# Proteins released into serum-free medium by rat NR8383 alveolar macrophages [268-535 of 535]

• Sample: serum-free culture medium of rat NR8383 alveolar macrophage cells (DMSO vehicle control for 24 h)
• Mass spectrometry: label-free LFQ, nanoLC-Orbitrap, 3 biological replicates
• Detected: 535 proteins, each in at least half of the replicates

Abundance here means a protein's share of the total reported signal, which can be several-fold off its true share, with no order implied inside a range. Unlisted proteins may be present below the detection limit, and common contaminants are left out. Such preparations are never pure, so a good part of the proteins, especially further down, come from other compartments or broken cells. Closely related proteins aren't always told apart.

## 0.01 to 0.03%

| symbol | protein |
| --- | --- |
| Aars1 | Alanine--tRNA ligase, cytoplasmic |
| Acly | ATP-citrate synthase |
| Aco2 | Aconitate hydratase, mitochondrial |
| Acp1 | Low molecular weight phosphotyrosine protein phosphatase |
| Ahcy | Adenosylhomocysteinase |
| Akr1b1 | Aldo-keto reductase family 1 member B1 |
| Aldh2 | Aldehyde dehydrogenase, mitochondrial |
| Aldh9a1 | 4-trimethylaminobutyraldehyde dehydrogenase |
| Amdhd2 | N-acetylglucosamine-6-phosphate deacetylase |
| Anpep | Aminopeptidase N |
| Anxa6 | Annexin A6 |
| Ap1m1 | AP-1 complex subunit mu-1 |
| Apeh | Acylamino-acid-releasing enzyme |
| Aplp2 | Amyloid beta precursor like protein 2 |
| Arcn1 | Coatomer subunit delta |
| Asns | Asparagine synthetase [glutamine-hydrolyzing] |
| Atox1 | Copper transport protein ATOX1 |
| Atp5f1b | ATP synthase F(1) complex catalytic subunit beta, mitochondrial |
| Atp6ap2 | Renin receptor |
| Atp6v1e1 | V-type proton ATPase subunit E 1 |
| Banf1 | Barrier-to-autointegration factor |
| Bin2 | Bridging integrator 2 |
| Blvra | Biliverdin reductase A |
| C1qbp | Complement component 1 Q subcomponent-binding protein, mitochondrial |
| Caprin1 | Caprin-1 |
| Capza1 | F-actin-capping protein subunit alpha-1 |
| Cast | Calpastatin |
| Cat | Catalase |
| Ccl3 | C-C motif chemokine 3 |
| Cdc37 | Hsp90 co-chaperone Cdc37 |
| Cdv3 | Protein CDV3 homolog |
| Clic4 | Chloride intracellular channel protein 4 |
| Clstn1 | Calsyntenin-1 |
| Col1a1 | Collagen alpha-1(I) chain |
| Copb1 | Coatomer subunit beta |
| Cs | Citrate synthase, mitochondrial |
| Ctsh | Pro-cathepsin H |
| Cxcl10 | C-X-C motif chemokine 10 |
| Czib | CXXC motif containing zinc binding protein |
| Dbnl | Drebrin-like protein |
| Dctn2 | Dynactin subunit 2 |
| Ddb1 | DNA damage-binding protein 1 |
| Dld | Dihydrolipoyl dehydrogenase, mitochondrial |
| Dnase2 | Deoxyribonuclease-2-alpha |
| Dync1h1 | Cytoplasmic dynein 1 heavy chain 1 |
| Echdc1 | Ethylmalonyl-CoA decarboxylase |
| Efhd2 | EF-hand domain-containing protein D2 |
| Eif2s1 | Eukaryotic translation initiation factor 2 subunit 1 |
| Eif2s3/Eif2s3y | Eukaryotic translation initiation factor 2 subunit 3, X-linked |
| Eif3j | Eukaryotic translation initiation factor 3 subunit J |
| Elob | Elongin-B |
| Enoph1 | Enolase-phosphatase E1 |
| F9 | Coagulation factor IX |
| Fcn1 | Ficolin-1 |
| Fh | Fumarate hydratase, mitochondrial |
| Fkbp4 | Peptidyl-prolyl cis-trans isomerase FKBP4 |
| Flnc | Filamin-C |
| Fuca1 | Tissue alpha-L-fucosidase |
| Galns | N-acetylgalactosamine-6-sulfatase |
| Ggh | Gamma-glutamyl hydrolase |
| Glrx | Glutaredoxin-1 |
| Glrx3 | Glutaredoxin-3 |
| Gmfb | Glia maturation factor beta |
| Gpd1 | Glycerol-3-phosphate dehydrogenase [NAD(+)], cytoplasmic |
| Gpx1 | Glutathione peroxidase 1 |
| Hadh | Hydroxyacyl-coenzyme A dehydrogenase, mitochondrial |
| Hdgf | Hepatoma-derived growth factor |
| Hmgn5 | High mobility group nucleosome-binding domain-containing protein 5 |
| Hnrnpc | Heterogeneous nuclear ribonucleoprotein C |
| Hspa13 | Heat shock 70 kDa protein 13 |
| Igf1 | Insulin-like growth factor 1 |
| Igf2 | Insulin-like growth factor 2 |
| Impa1 | Inositol monophosphatase 1 |
| Itpa | Inosine triphosphate pyrophosphatase |
| Jpt2 | Jupiter microtubule associated homolog 2 |
| Lrrfip1 | Leucine-rich repeat flightless-interacting protein 1 |
| Me1 | NADP-dependent malic enzyme |
| Met | Hepatocyte growth factor receptor |
| Mfge8 | Lactadherin |
| Nagk | N-acetyl-D-glucosamine kinase |
| Nap1l1 | Nucleosome assembly protein 1-like 1 |
| Nherf1 | Na(+)/H(+) exchange regulatory cofactor NHE-RF1 |
| Niban2 | Protein Niban 2 |
| Nit2 | Omega-amidase NIT2 |
| Npm1 | Nucleophosmin |
| Nrcam | Neuronal cell adhesion molecule |
| Nsfl1c | NSFL1 cofactor p47 |
| Nucb2 | Nucleobindin-2 |
| Nudc | Nuclear migration protein nudC |
| Nutf2 | Nuclear transport factor 2 |
| Oat | Ornithine aminotransferase, mitochondrial |
| Otub1 | Ubiquitin thioesterase OTUB1 |
| Pa2g4 | Proliferation-associated protein 2G4 |
| Pacsin2 | Protein kinase C and casein kinase substrate in neurons 2 protein |
| Pafah1b2 | Platelet-activating factor acetylhydrolase IB subunit alpha2 |
| Pak2 | Serine/threonine-protein kinase PAK 2 |
| Pcna | Proliferating cell nuclear antigen |
| Pfdn2 | Prefoldin subunit 2 |
| Pfkp | ATP-dependent 6-phosphofructokinase, platelet type |
| Pgm1 | Phosphoglucomutase-1 |
| Plod3 | Multifunctional procollagen lysine hydroxylase and glycosyltransferase LH3 |
| Ppp1ca/Ppp1cc/Ppp1cb | Serine/threonine-protein phosphatase PP1-alpha catalytic subunit |
| Prdx3 | Thioredoxin-dependent peroxide reductase, mitochondrial |
| Prkar1a | cAMP-dependent protein kinase type I-alpha regulatory subunit |
| Psma1 | Proteasome subunit alpha type-1 |
| Psma2 | Proteasome subunit alpha type-2 |
| Psma3 | Proteasome subunit alpha type-3 |
| Psma4 | Proteasome subunit alpha type-4 |
| Psmb1 | Proteasome subunit beta type-1 |
| Psmb2 | Proteasome subunit beta type-2 |
| Psmb3 | Proteasome subunit beta type-3 |
| Psmb6 | Proteasome subunit beta type-6 |
| Psmc2 | 26S proteasome regulatory subunit 7 |
| Psmc3 | 26S proteasome regulatory subunit 6A |
| Psmd1 | 26S proteasome non-ATPase regulatory subunit 1 |
| Psmd2 | 26S proteasome non-ATPase regulatory subunit 2 |
| Ptbp1 | Polypyrimidine tract-binding protein 1 |
| Ptpn6 | Tyrosine-protein phosphatase non-receptor type 6 |
| Q5U2Q3 | Ester hydrolase C11orf54 homolog |
| Qdpr | Dihydropteridine reductase |
| Rack1 | Small ribosomal subunit protein RACK1 |
| Rad23b | UV excision repair protein RAD23 homolog B |
| Rars1 | Arginine--tRNA ligase, cytoplasmic |
| Rbmxrtl/Rbmxl1/Rbmx | RNA-binding motif protein, X chromosome retrogene-like |
| Rbp2 | Retinol-binding protein 2 |
| Renbp | N-acylglucosamine 2-epimerase |
| Rlc-a/Myl12b | Myosin regulatory light chain RLC-A |
| Rpl11 | Large ribosomal subunit protein uL5 |
| Rpl12 | Large ribosomal subunit protein uL11 |
| Rpl13 | Large ribosomal subunit protein eL13 |
| Rpl24 | Large ribosomal subunit protein eL24 |
| Rpl3 | Large ribosomal subunit protein uL3 |
| Rpl7 | Large ribosomal subunit protein uL30 |
| Rpl7a | Large ribosomal subunit protein eL8 |
| Rpl8 | Large ribosomal subunit protein uL2 |
| Rplp1 | Large ribosomal subunit protein P1 |
| Rps11 | Small ribosomal subunit protein uS17 |
| Rps13 | Small ribosomal subunit protein uS15 |
| Rps15a | Small ribosomal subunit protein uS8 |
| Rps16 | Small ribosomal subunit protein uS9 |
| Rps19 | Small ribosomal subunit protein eS19 |
| Rps2 | Small ribosomal subunit protein uS5 |
| Rps4x | Small ribosomal subunit protein eS4 |
| Rps5 | Small ribosomal subunit protein uS7 |
| Scpep1 | Retinoid-inducible serine carboxypeptidase |
| Septin2 | Septin-2 |
| Septin7 | Septin-7 |
| Septin9 | Septin-9 |
| Skp1 | S-phase kinase-associated protein 1 |
| Stmn1 | Stathmin |
| Tars1 | Threonine--tRNA ligase 1, cytoplasmic |
| Tpp1 | Tripeptidyl-peptidase 1 |
| Tuba1a | Tubulin alpha-1A chain |
| Txnl1 | Thioredoxin-like protein 1 |
| Ube2n | Ubiquitin-conjugating enzyme E2 N |
| Ufc1 | Ubiquitin-fold modifier-conjugating enzyme 1 |
| Vars1 | Valine--tRNA ligase |
| Ybx1 | Y-box-binding protein 1 |

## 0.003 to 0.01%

| symbol | protein |
| --- | --- |
| Acaca | Acetyl-CoA carboxylase 1 |
| Actr1a | Alpha-centractin |
| Adk | Adenosine kinase |
| Adprh | ADP-ribosylhydrolase ARH1 |
| Agfg1 | Arf-GAP domain and FG repeat-containing protein 1 |
| Aif1 | Allograft inflammatory factor 1 |
| Aldh16a1 | Aldehyde dehydrogenase family 16 member A1 |
| Apex1 | DNA repair nuclease/redox regulator APEX1 |
| Arl8b | ADP-ribosylation factor-like protein 8B |
| Asah1 | Acid ceramidase |
| Aspa | Aspartoacylase |
| Bcat1 | Branched-chain-amino-acid aminotransferase, cytosolic |
| Capns1 | Calpain small subunit 1 |
| Ccdc80 | Coiled-coil domain-containing protein 80 |
| Coro1b | Coronin-1B |
| Cp | Ceruloplasmin |
| Cpped1 | Serine/threonine-protein phosphatase CPPED1 |
| Crk | Adapter molecule crk |
| Ctbs | Di-N-acetylchitobiase |
| Dab2 | Disabled homolog 2 |
| Dhfr | Dihydrofolate reductase |
| Dynll1/Dynll2 | Dynein light chain 1, cytoplasmic |
| Echs1 | Enoyl-CoA hydratase, mitochondrial |
| Eif3a | Eukaryotic translation initiation factor 3 subunit A |
| Eif3b | Eukaryotic translation initiation factor 3 subunit B |
| Eif3h | Eukaryotic translation initiation factor 3 subunit H |
| Eif3i | Eukaryotic translation initiation factor 3 subunit I |
| Eif4h | Eukaryotic translation initiation factor 4H |
| Eml2 | Echinoderm microtubule-associated protein-like 2 |
| Etf1 | Eukaryotic peptide chain release factor subunit 1 |
| Farsa | Phenylalanine--tRNA ligase alpha subunit |
| Fubp1 | Far upstream element-binding protein 1 |
| Gabarap/Gabarapl1 | Gamma-aminobutyric acid receptor-associated protein |
| Galm | Galactose mutarotase |
| Gbp2 | Guanylate-binding protein 2 |
| Gclc | Glutamate--cysteine ligase catalytic subunit |
| Gdi1 | Rab GDP dissociation inhibitor alpha |
| Glud1 | Glutamate dehydrogenase 1, mitochondrial |
| Got1 | Aspartate aminotransferase, cytoplasmic |
| Gss | Glutathione synthetase |
| Gusb | Beta-glucuronidase |
| Hagh | Hydroxyacylglutathione hydrolase, mitochondrial |
| Hnrnpd | Heterogeneous nuclear ribonucleoprotein D0 |
| Hnrnph1 | Heterogeneous nuclear ribonucleoprotein H |
| Hnrnpl | Heterogeneous nuclear ribonucleoprotein L |
| Hnrnpu | Heterogeneous nuclear ribonucleoprotein U |
| Icam1 | Intercellular adhesion molecule 1 |
| Igfbp2 | Insulin-like growth factor-binding protein 2 |
| Kars1 | Lysine--tRNA ligase |
| Ldlr | Low-density lipoprotein receptor |
| Map2k1 | Dual specificity mitogen-activated protein kinase kinase 1 |
| Metrnl | Meteorin-like protein |
| Minpp1 | Multiple inositol polyphosphate phosphatase 1 |
| Mthfd1 | C-1-tetrahydrofolate synthase, cytoplasmic |
| Myl1/Myl3 | Myosin light chain 1/3, skeletal muscle isoform |
| Ncf2 | Neutrophil cytosol factor 2 |
| Niban1 | Protein Niban 1 |
| Nudt5 | ADP-sugar pyrophosphatase |
| Ocm | Oncomodulin |
| Paics | Bifunctional phosphoribosylaminoimidazole carboxylase/phosphoribosylaminoimidazole succinocarboxamide synthetase |
| Pfkl | ATP-dependent 6-phosphofructokinase, liver type |
| Phgdh | D-3-phosphoglycerate dehydrogenase |
| Prpf19 | Pre-mRNA-processing factor 19 |
| Psmb10 | Proteasome subunit beta type-10 |
| Psmb4 | Proteasome subunit beta type-4 |
| Psmb9 | Proteasome subunit beta type-9 |
| Psmc1 | 26S proteasome regulatory subunit 4 |
| Psmc5 | 26S proteasome regulatory subunit 8 |
| Rgn | Regucalcin |
| Rpl10 | Large ribosomal subunit protein uL16 |
| Rpl14 | Large ribosomal subunit protein eL14 |
| Rpl15 | Large ribosomal subunit protein eL15 |
| Rpl17 | Large ribosomal subunit protein uL22 |
| Rpl18 | Large ribosomal subunit protein eL18 |
| Rpl27 | Large ribosomal subunit protein eL27 |
| Rpl27a | Large ribosomal subunit protein uL15 |
| Rpl32 | Large ribosomal subunit protein eL32 |
| Rpl6 | Large ribosomal subunit protein eL6 |
| Rps10 | Small ribosomal subunit protein eS10 |
| Rps17 | Small ribosomal subunit protein eS17 |
| Rps20 | Small ribosomal subunit protein uS10 |
| Rps24 | Small ribosomal subunit protein eS24 |
| Rps25 | Small ribosomal subunit protein eS25 |
| Rps7 | Small ribosomal subunit protein eS7 |
| S100a10 | Protein S100-A10 |
| Sars1 | Serine--tRNA ligase, cytoplasmic |
| Snx1 | Sorting nexin-1 |
| Sptan1 | Spectrin alpha chain, non-erythrocytic 1 |
| Srsf2 | Serine/arginine-rich splicing factor 2 |
| Stat3 | Signal transducer and activator of transcription 3 |
| Syncrip | Heterogeneous nuclear ribonucleoprotein Q |
| Thbs4 | Thrombospondin-4 |
| Thop1 | Thimet oligopeptidase |
| Tuba4a | Tubulin alpha-4A chain |
| Twf1 | Twinfilin-1 |
| Txndc12 | Thioredoxin domain-containing protein 12 |
| Ube2v2 | Ubiquitin-conjugating enzyme E2 variant 2 |
| Vps26a | Vacuolar protein sorting-associated protein 26A |
| Vps29 | Vacuolar protein sorting-associated protein 29 |
| Washc2 | WASH complex subunit 2 |
| Xpo1 | Exportin-1 |

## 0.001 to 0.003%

| gene name | protein |
| --- | --- |
| Aarsd1 | Alanyl-tRNA editing protein Aarsd1 |
| Aimp2 | Aminoacyl tRNA synthase complex-interacting multifunctional protein 2 |
| Arrb1 | Beta-arrestin-1 |
| Copb2 | Coatomer subunit beta' |
| Crkl | Crk-like protein |
| P4ha1 | Prolyl 4-hydroxylase subunit alpha-1 |
| Ppp1r14b | Protein phosphatase 1 regulatory subunit 14B |
| Ppp2r1b | Serine/threonine-protein phosphatase 2A 65 kDa regulatory subunit A beta isoform |
| Pygb | Glycogen phosphorylase, brain form |